## Gallus gallus COL2A1 – Collagen alpha-1(II) chain [Q90W37]

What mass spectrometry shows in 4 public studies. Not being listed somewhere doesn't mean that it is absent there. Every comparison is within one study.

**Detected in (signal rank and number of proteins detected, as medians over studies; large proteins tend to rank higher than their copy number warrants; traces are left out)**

- embryonic fibroblasts | rank 48 of 2300 (1 study)
- blood plasma | rank 160 of 660 (1 study)
- chondrogenic micromass culture | rank 3100 of 5900 (1 study)
- brain | rank 4200 of 6300 (1 study)

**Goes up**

- chondrogenic micromass cultures from chicken embryonic limb bud chondroprogenitor cells; day 15 vs day 1 of chondrogenic culture: 16-fold (n=3)
- chondrogenic micromass cultures from chicken embryonic limb bud chondroprogenitor cells; day 6 vs day 1 of chondrogenic culture: 4-fold (n=3)